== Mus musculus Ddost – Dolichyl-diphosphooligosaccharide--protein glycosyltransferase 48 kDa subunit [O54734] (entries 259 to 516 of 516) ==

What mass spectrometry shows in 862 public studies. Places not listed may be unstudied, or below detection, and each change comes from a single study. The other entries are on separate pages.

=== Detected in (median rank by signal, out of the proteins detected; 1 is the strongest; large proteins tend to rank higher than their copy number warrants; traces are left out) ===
brown adipose tissue: rank 860 of 4300 (11 studies, middle half 700 to 1000)
1-cell embryo: rank 590 of 2000 (2 studies, 320 to 850)
Pfa1 cells: rank 840 of 4100 (1 study)
lung tumor-derived cells: rank 570 of 1800 (1 study)
hippocampal CA pyramidal cell layer: rank 840 of 3800 (1 study)
cornea: rank 460 of 1100 (1 study)
RAW264.7 cells (Mus musculus with Streptococcus suis): rank 750 of 2800 (1 study)
dentate gyrus: rank 870 of 3800 (2 studies, 820 to 930)
aortic arch: rank 630 of 1900 (2 studies, 580 to 670)
diaphragm: rank 1100 of 6100 (1 study)
extensor digitorum longus muscle: rank 830 of 3400 (2 studies, 820 to 850)
skeletal muscle fibers: rank 560 of 1500 (3 studies, 370 to 670)
lens: rank 820 of 3100 (2 studies, 780 to 860)
skeletal muscle: rank 860 of 3300 (13 studies, middle half 750 to 990)
colon tuft cells: rank 440 of 830 (1 study)
preMegE bone marrow progenitors: rank 990 of 4200 (1 study)
liver sinusoidal endothelial cells: rank 1200 of 6500 (1 study)
dorsal root ganglion macrophages: rank 660 of 1900 (1 study)
cultured hippocampal neurons: rank 1000 of 4400 (1 study)
naive CD8+ T cells: rank 1100 of 4700 (2 studies, 630 to 1500)
naive CD4+ T cells: rank 920 of 3500 (4 studies, 840 to 1000)
kidney cortex: rank 650 of 1700 (2 studies, 460 to 850)
neocortex: rank 1100 of 5100 (1 study)
triceps brachii muscle: rank 720 of 2000 (1 study)
colon crypt stem cells: rank 640 of 1600 (1 study)
gastrocnemius muscle: rank 890 of 3100 (6 studies, 440 to 1100)
dentate gyrus granule cell layer: rank 990 of 3700 (1 study)
activated CD4+ T cells: rank 1100 of 4600 (2 studies)
pancreatic cancer organoids: rank 1200 of 5100 (1 study)
hippocampal slice culture: rank 690 of 1800 (1 study)
retina: rank 900 of 3100 (13 studies, middle half 860 to 950)
cardiomyocytes: rank 1000 of 3900 (2 studies, 600 to 1500)
lymph node T cells: rank 1400 of 7000 (1 study)
brainstem: rank 1200 of 5000 (2 studies, 690 to 1600)
pre-B cells: rank 930 of 3000 (2 studies, 660 to 1200)
MPC3 cells: rank 860 of 2500 (1 study)
cortical neurons (Mus musculus with West Nile virus): rank 1200 of 4800 (1 study)
cochlea: rank 660 of 1500 (1 study)
lung adenocarcinoma cells: rank 1300 of 5500 (1 study)
kidney medullary cells: rank 1100 of 4200 (1 study)
hypothalamus: rank 1200 of 5000 (8 studies, middle half 1100 to 1600)
cerebellum: rank 1200 of 4500 (10 studies, middle half 970 to 1300)
kidney abscess (Mus musculus with Staphylococcus aureus): rank 830 of 2100 (1 study)
quadriceps muscle: rank 1000 of 3100 (3 studies, 800 to 1300)
heart left ventricle: rank 1200 of 4200 (5 studies, 1000 to 1800)
saliva: rank 980 of 2700 (1 study)
prefrontal cortex: rank 1400 of 5600 (4 studies, 1400 to 2200)
heart: rank 1200 of 3700 (32 studies, middle half 900 to 1500)
tibialis anterior muscle: rank 850 of 2000 (3 studies, 680 to 1000)
hippocampus: rank 1300 of 4300 (40 studies, middle half 980 to 1600)
right ventricle: rank 1400 of 4900 (3 studies, 1000 to 1500)
RIL-175 cells: rank 860 of 1900 (1 study)
brain: rank 1400 of 5200 (40 studies, middle half 1000 to 1900)
abscess interface (Mus musculus with Staphylococcus aureus): rank 940 of 2200 (1 study)
small mesenteric artery: rank 660 of 1100 (1 study)
immortalized bone marrow-derived macrophages: rank 1300 of 4400 (5 studies, 320 to 2400)
activated splenocytes: rank 1400 of 5000 (1 study)
soleus muscle: rank 1300 of 4200 (7 studies, 1000 to 1900)
splenic CD4+ T cells: rank 840 of 1700 (1 study)
left ventricle: rank 1500 of 4800 (5 studies, 960 to 1900)
cone photoreceptors: rank 720 of 1100 (1 study)
colonic mucus: rank 840 of 1500 (1 study)
cortex: rank 1400 of 4200 (3 studies, 910 to 1400)
cerebral cortex: rank 1500 of 4500 (15 studies, middle half 1300 to 1800)
rod photoreceptors: rank 720 of 1100 (1 study)
iKras PDAC cells: rank 1600 of 5100 (1 study)
flexor digitorum brevis muscle: rank 930 of 1700 (1 study)
spinal cord: rank 1300 of 3300 (4 studies, 680 to 1500)
midbrain: rank 1700 of 5100 (1 study)
heart infarct border zone: rank 1300 of 2900 (1 study)
tendon: rank 1300 of 3000 (2 studies)
thalamus: rank 2200 of 8800 (1 study)
olfactory bulb: rank 1400 of 3600 (3 studies, 1300 to 2000)
medial prefrontal cortex: rank 1200 of 2400 (1 study)
striatum: rank 1800 of 5400 (8 studies, middle half 1600 to 2400)
rectus femoris muscle: rank 1300 of 2700 (1 study)
reticulocytes: rank 1200 of 2000 (1 study)
frontal cortex: rank 2000 of 5400 (2 studies, 1800 to 2200)
synovial fluid: rank 1200 of 2000 (1 study)
embryo head: rank 2400 of 7400 (1 study)
spleen T cells: rank 1700 of 3300 (1 study)
E0771 cells: rank 2200 of 6000 (1 study)
lens fiber cells: rank 1400 of 2300 (1 study)
ML-1 cells: rank 2700 of 7000 (1 study)
ventral tegmental area: rank 1900 of 3200 (1 study)
nucleus accumbens: rank 2200 of 3600 (2 studies, 1200 to 3300)

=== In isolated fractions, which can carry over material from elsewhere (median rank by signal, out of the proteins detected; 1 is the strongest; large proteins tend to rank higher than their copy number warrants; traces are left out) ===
B16-F10 cells, protein aggregates: rank 15 of 1400 (1 study)
bone marrow, membranes: rank 62 of 8500 (1 study)
mesothelial cells, membranes: rank 110 of 6000 (1 study)
placenta, extracellular vesicles: rank 58 of 1200 (1 study)
small intestinal epithelial cells, membranes: rank 150 of 6400 (1 study)
lung, extracellular vesicles: rank 100 of 2600 (1 study)
J774 macrophages, light membranes: rank 130 of 3100 (1 study)
GT1-7 cells, light organelle pellet: rank 140 of 3500 (1 study)
pancreas, extracellular matrix-enriched fraction: rank 83 of 1200 (1 study)
GT1-7 cells, mitochondria: rank 170 of 3400 (1 study)
tail tendon, soluble fraction: rank 150 of 2600 (1 study)
adipocytes, extracellular vesicles: rank 120 of 1800 (1 study)
embryonic fibroblasts, membranes: rank 180 of 3700 (1 study)
bone marrow-derived macrophages, phagosomes: rank 140 of 2100 (1 study)
neocortex, polysomes: rank 140 of 2000 (1 study)
intestine, integral membranes: rank 150 of 1900 (1 study)
splenic dendritic cells, intracellular compartment: rank 140 of 1500 (1 study)
hepatic stellate cells, membranes: rank 230 of 3900 (1 study)
brown adipocytes, mitochondria: rank 210 of 3200 (1 study)
liver, nuclear extract: rank 310 of 6500 (1 study)
intestinal organoids, mitochondria: rank 200 of 2700 (1 study)
liver, mitochondria: rank 200 of 1900 (6 studies, 110 to 320)
spleen, integral membranes: rank 210 of 2200 (1 study)
liver, cytoplasm: rank 370 of 6600 (1 study)
neocortex, 80S ribosomes: rank 240 of 2200 (1 study)
kidney, integral membranes: rank 210 of 1700 (1 study)
brain microvessels, microvascular fragments: rank 530 of 9100 (1 study)
brain, pericentric heterochromatin: rank 300 of 2800 (1 study)
C2C12 cells, cytoplasm: rank 480 of 6900 (1 study)
pluripotent stem cells, chromatin: rank 440 of 5600 (1 study)
urinary bladder, integral membranes: rank 260 of 1800 (1 study)
brain, extracellular vesicles: rank 280 of 2100 (3 studies, 280 to 360)
lung, integral membranes: rank 300 of 2200 (1 study)
blood plasma, extracellular vesicles: rank 170 of 670 (1 study)
embryonic stem cells, cell surface: rank 210 of 1000 (1 study)
primary myoblasts, cytoplasm: rank 420 of 3800 (1 study)
C2C12 cells, nucleus: rank 530 of 5800 (1 study)
primary hepatocytes, insoluble fraction: rank 320 of 2200 (1 study)
embryonic stem cells, nucleus: rank 570 of 6700 (1 study)
stem cells, chromatin: rank 460 of 4300 (1 study)
RAW264.7 cells, phagosomes: rank 370 of 2800 (1 study)
4T1 cells, big extracellular vesicles: rank 180 of 620 (1 study)
pachytene/diplotene/diakinesis spermatocytes, chromatin: rank 340 of 2000 (1 study)
lung, nuclear extract: rank 670 of 7400 (1 study)
bone marrow-derived dendritic cells, phagosomes: rank 390 of 2300 (1 study)
retina, membranes: rank 530 of 4200 (1 study)
iKras PDAC cells, OOPS organic phase: rank 420 of 2600 (1 study)
kidney tubular epithelial cells, mitochondria: rank 320 of 1400 (1 study)
M1 myeloid leukemia cells, cell surface: rank 280 of 990 (1 study)
liver, pericentric heterochromatin: rank 410 of 2100 (1 study)
frontal cortex, synaptosomes: rank 500 of 3000 (1 study)
pancreas, soluble fraction: rank 580 of 4000 (1 study)
cerebral cortex, synaptic fraction: rank 380 of 1700 (1 study)
splenic dendritic cells, plasma membrane: rank 350 of 1400 (1 study)
kidney, extracted fraction: rank 460 of 2300 (1 study)
tail tendon, high salt/SDS extract: rank 320 of 1100 (1 study)
T-cell blasts, exosomes: rank 550 of 3100 (1 study)
heart, decellularized extracellular matrix: rank 500 of 2600 (1 study)
gonadal white adipocytes, culture medium: rank 820 of 6900 (1 study)
skeletal muscle, soluble fraction: rank 560 of 3100 (1 study)
retina outer nuclear layer, outer nuclear layer: rank 570 of 3200 (1 study)
hippocampus, synaptosomes: rank 710 of 4800 (3 studies, 470 to 1200)
liver, membranes: rank 620 of 3500 (1 study)
brown adipose tissue, mitochondria: rank 690 of 4300 (1 study)
cortical neuron soma, soma: rank 820 of 5800 (1 study)
hippocampus, P2 membrane fraction: rank 580 of 2900 (1 study)
inferior colliculus, synaptosome-enriched P2 fraction: rank 750 of 4700 (1 study)
kidney, nuclear extract: rank 950 of 7200 (1 study)
forebrain, integral membranes: rank 510 of 1900 (1 study)
retina photoreceptor segments, photoreceptor segments: rank 640 of 3000 (1 study)
brain, nucleus: rank 650 of 3100 (1 study)
cerebral cortex, synaptosomes: rank 990 of 6400 (2 studies, 660 to 1300)
heart, membranes: rank 770 of 3800 (2 studies, 530 to 1000)
small intestinal epithelial cells, cytosol: rank 950 of 4900 (1 study)
T-cell blasts, T-cell immunological synaptosomes: rank 780 of 3300 (1 study)
induced regulatory T cells, cell surface: rank 670 of 2400 (1 study)
liver, post-nuclear supernatant: rank 870 of 3800 (1 study)
brain, membranes: rank 900 of 3900 (3 studies, 430 to 1000)
liver, nucleus: rank 760 of 2800 (1 study)
embryonic stem cells, nuclear extract: rank 930 of 3800 (1 study)
striatum, synaptosomes: rank 1300 of 7800 (1 study)
embryonic stem cells, mitotic chromosomes: rank 900 of 3100 (1 study)
gastrocnemius muscle, soluble fraction: rank 1100 of 4300 (1 study)
cerebral cortex, synaptoneurosomes: rank 1600 of 8600 (1 study)
cerebral cortex, cytosol: rank 2200 of 8200 (1 study)

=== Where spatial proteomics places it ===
endoplasmic reticulum: cortical neurons, primary neurons, kidney, liver, tibialis anterior muscle
endoplasmic reticulum and golgi apparatus: E14TG2a cells

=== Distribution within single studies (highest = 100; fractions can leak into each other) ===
left atrium 100, right atrium 100, right ventricle 50, left ventricle 27
podocytes 100, mesangial cells 66, glomerular endothelial cells 49
liver 100, kidney 51, brain 20
intestinal crypt (Paneth cell-enriched) 100, intestinal villus 52, intestinal smooth muscle 26
lung 100, kidney 96, spleen 40, thymus 38
brain pericentric heterochromatin 100, liver pericentric heterochromatin 65, liver nucleus 28, brain nucleus 24
liver 100, kidney 53, brain 25
stomach 100, bone marrow 80, large intestine 78, subcutaneous white adipose tissue 74, down to heart 16
dorsal root ganglion 100, paw skin 69, sciatic nerve 40, dorsal spinal cord 33
fractions of neural stem cells: nucleus 100, whole 57, cytosol 10
fractions of 4T1 cells: motile vesicles 100, 2800 g pellet 51, blebbisomes 33, large extracellular vesicles 12, down to small extracellular vesicles 1

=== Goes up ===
aorta segments of adult male Ldlr-/- mice; angiotensin II infusion vs saline: 1.6-fold (n=48)
single pre-implantation mouse embryos; mTOR inhibitor (5 days) vs normal E4.5: 1.5-fold (n=4)
carotid artery and aortic vessel segments of ApoE-/- C57BL/6J mice on a high-fat diet after tandem stenosis surgery; unstable plaque vs healthy plaque-free artery: 1.7-fold (n=8)
primary CD4+ T cells from mice transduced with an empty vector; CD3/CD28 activation for 24 h vs non-stimulated, empty vector: 1.6-fold (n=4)
primary CD4+ T cells from mice transduced with an empty vector; CD3/CD28 activation for 48 h vs non-stimulated, empty vector: 1.8-fold (n=4)
mouse embryonic fibroblasts and early iPSC colonies during reprogramming with Yamanaka factors; CYLD-deficient vs wild-type, day 3 of reprogramming: 2.2-fold (n=3)
mouse embryonic fibroblasts and early iPSC colonies during reprogramming with Yamanaka factors; CYLD-deficient vs wild-type, day 4 of reprogramming: 1.7-fold (n=3)
epididymal visceral white adipose tissue of mice; 8 weeks high-fat diet vs 8 weeks regular chow: 1.8-fold (n=5)
epididymal visceral white adipose tissue of mice; 4 weeks high-fat diet then 4 weeks chow vs 8 weeks regular chow: 1.6-fold (n=5)
neutrophils differentiated from mouse Hoxb8 cells for 4 days vs mouse Hoxb8 cell-derived progenitors, before differentiation; day 4 neutrophils vs day 0 progenitors, control cells: 2.1-fold (n=3)
mitochondria isolated from liver of adult C3H/HeJ mice; DEN-induced tumor vs nontumor tissue of DEN-treated mice: 1.9-fold (n=9)
liver of C57BL/6N-background mice; Apc/Smad4 intestinal cancer cachexia vs wild-type littermates, females: 1.4-fold (n=2)
liver of C57BL/6N-background mice; Apc/Smad4 intestinal cancer cachexia vs wild-type littermates, males: 1.4-fold (n=2)
liver of BALB/c nude mice; SEKI melanoma xenograft cachexia vs tumour-free controls, females: 1.5-fold (n=2)
cultured primary mouse mast cells; IgE, IL-4 and IL-33 vs untreated: 1.8-fold (n=4)
mouse embryonic fibroblast (MEF) cells; osmotic stress (sucrose 450 mosm/L, 24 h) vs control medium, both mock transfected: 1.8-fold (n=5)
back skin of mice; old vs young: 1.4-fold (n=4)
sorted male germ cells from mouse testis; zygotene vs leptotene spermatocytes: 2.4-fold (n=3)
sorted male germ cells from mouse testis; early diplotene vs late pachytene spermatocytes: 1.6-fold (n=3)
flow-sorted splenic CD4+ T cells from Plasmodium chabaudi-infected mice at day 6 of infection; activated (CD11a-positive) vs control (CD11a-negative) CD4+ T cells, in P2rx7 knockout mice: 1.6-fold (n=3)

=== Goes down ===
conditioned medium of lethally irradiated mouse 3T3-J2 fibroblast feeder cells; low-quality vs standard-quality feeder layer, medium at 16 h: 3.1-fold (n=3)
blastocysts from C57BL/6J female x PWK/PhJ male mice, cultured in vitro from 8-cell embryos vs full-grown oocytes of C57BL/6J female mice; blastocyst vs full-grown oocyte: 1.6-fold (n=2)
FACS-sorted blood progenitor cells from mice; GATA-2 -77 enhancer mutant vs wild type: 1.7-fold (n=3)
brain of C57BL/6J mice; 4 weeks vs 1 week of age: 1.6-fold (n=9)
ribosome-associated proteins enriched by RAPIDASH from mouse E14 embryonic stem cells vs ribosome-containing sucrose cushion pellet from mouse E14 embryonic stem cells; RAPIDASH eluate vs sucrose cushion pellet: 1.6-fold (n=3)
gastrocnemius muscle of adult male mice; COX10 knockout vs wild type: 1.7-fold (n=3)
liver of mice; liver-specific Lonp1 knockout vs wild type: 1.7-fold (n=3)
matrix vesicles isolated from extracellular matrix of MC3T3-E1 mouse osteoblast cultures; day 21 vs day 7 of osteogenic differentiation: 2.2-fold (n=3)
SILAC heavy-labelled mouse MIN6 insulinoma cells; obese-mouse adipocyte EVs (ultracentrifugation) vs vehicle: 1.6-fold (n=4)
oocyte-like cells (mini-oocytes) induced in culture from mouse embryonic stem cells vs fully grown oocytes collected from ovaries of mice; 4F mini-oocytes (day 21) vs in vivo fully grown oocytes: 1.6-fold (n=3)
mouse NIH-3T3 fibroblasts; valinomycin vs vehicle: 2.4-fold (n=3)

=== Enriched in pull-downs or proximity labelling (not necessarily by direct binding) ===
streptavidin pull-downs of biotinylated proteins from BV-2 mouse microglia expressing TurboID alone vs streptavidin pull-downs of biotinylated proteins from untransduced BV-2 mouse microglia; TurboID-expressing cells vs untransduced cells, both with biotin and PBS: 9.3-fold (n=3)
Strep-Tactin pull-downs from short-term expanded primary CD4+ T cells of mice; CD5-OST pull-down vs wild-type control pull-down, not stimulated: 4.3-fold (n=3)
Strep-Tactin pull-downs from short-term expanded primary CD4+ T cells of mice; CD5-OST pull-down vs wild-type control pull-down, anti-CD3 and anti-CD4 stimulation for 30 s: 4.3-fold (n=3)
Strep-Tactin pull-downs from short-term expanded primary CD4+ T cells of mice; CD5-OST pull-down vs wild-type control pull-down, anti-CD3 and anti-CD4 stimulation for 300 s: 4.4-fold (n=3)
affinity pull-downs from cultured mouse cells; wild-type bait pull-down vs control pull-down: 2.4-fold (n=3)
pull-downs with avidin beads from mouse liver lysate; RACK2 pull-down vs beads without RACK2: 4.8-fold (n=2)
anti-HA pull-downs from IFN-γ-stimulated mGBP2-knockout mouse embryonic fibroblasts; HA-mGBP2 pull-down vs empty vector pull-down, both infected with Toxoplasma gondii ME49 for 2 h: 2.5-fold (n=5)
streptavidin pull-downs from mouse N2a cells stably expressing myc-APEX2-CCNF; APEX2-CCNF biotinylation with biotin-phenol vs without biotin-phenol: 7.7-fold (n=3)
sciatic nerve axoplasm of mice, pulled down with biotinylated RNA; B2 SINE 5' fragment RNA pull-down vs biotin-only pull-down: 3.3-fold (n=3)
sciatic nerve axoplasm of mice, pulled down with biotinylated RNA; B2 SINE 3' fragment RNA pull-down vs biotin-only pull-down: 2.7-fold (n=3)
anti-FLAG pull-downs from testis of adult mice; FLAG knock-in pull-down vs control pull-down: 5.6-fold (n=2)

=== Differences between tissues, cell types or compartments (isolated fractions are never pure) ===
Mus musculus 4T1 cells; big EVs vs small EVs: quantified only in big EVs (n=3)
extracellular vesicles from mouse 4T1 breast cancer cells; MoVes vs small EVs: 110-fold higher (n=3)
extracellular vesicles from mouse 4T1 breast cancer cells; MoVes vs large EVs: 7.2-fold higher (n=3)
Mus musculus; brain capillary fraction vs whole brain lysate: 3-fold higher (n=4)
Mus musculus; isolated brain endothelial cells vs full brain tissue: 3.4-fold higher (n=4)
Mus musculus; secretory progenitors and deep crypt secretory cells vs stem cells: 2.7-fold higher (n=3)
Mus musculus; dorsal spinal cord vs dorsal root ganglia: 3-fold lower (n=6)
Mus musculus; heart vs skeletal muscle: 1.5-fold lower (n=4)
laser-capture microdissected regions of mouse small intestine; crypt region (Paneth cell-enriched) vs villi: 1.9-fold higher (n=3)
laser-capture microdissected regions of mouse small intestine; crypt region (Paneth cell-enriched) vs smooth muscle: 3.8-fold higher (n=3)
Mus musculus; kidney vs brain: 2.5-fold higher (n=2)
Mus musculus; kidney vs brain: 2-fold higher (n=2)
Mus musculus nuclear extract; kidney vs liver, ZT4: 3.6-fold lower (n=3)
Mus musculus nuclear extract; kidney vs liver, ZT7: 4.1-fold lower (n=3)
heart tissue of mice; left atrium vs left ventricle: 3.7-fold higher (n=3)
Mus musculus; liver vs kidney: 1.8-fold higher (n=4)
Mus musculus; liver vs brain: 4.9-fold higher (n=2)
Mus musculus; liver vs brain: 3.9-fold higher (n=2)
Mus musculus nuclear extract; lung vs liver, ZT7: 2.5-fold lower (n=3)
Mus musculus nuclear extract; lung vs liver, ZT10: 2.3-fold lower (n=3)
mouse neural stem cells; nucleus vs whole cell input: 1.8-fold higher (n=4)
mouse neural stem cells; nucleus vs cytosol: 9.1-fold higher (n=4)
Mus musculus; pDC vs cDC2: 1.5-fold higher (n=4)
Mus musculus; podocytes vs endothelial cells: 2-fold higher (n=5)
heart tissue of mice; right atrium vs right ventricle: 2-fold higher (n=3)
myosin-heavy-chain-immunolabeled, laser-microdissected skeletal muscle fibers from soleus and tibialis anterior of wild-type mice; type IIb vs type I fibers: 2.1-fold higher (n=15)
myosin-heavy-chain-immunolabeled, laser-microdissected skeletal muscle fibers from soleus and tibialis anterior of wild-type mice; type IIx vs type IIb fibers: 1.6-fold lower (n=13)
Mus musculus; epithelial cell-enriched fraction vs whole jejunum tissue: 1.7-fold higher (n=9)
Mus musculus T-cell blasts; TIS vs parental cell lysate: 2.6-fold lower (n=3)
Mus musculus T-cell blasts; exosomes vs parental cell lysate: 1.5-fold lower (n=3)
soleus muscle of mice, dissected into parts; tendon vs central muscle: 8.3-fold higher (n=4)
soleus muscle of mice, dissected into parts; tendon vs muscle-tendon junction: 6.4-fold higher (n=4)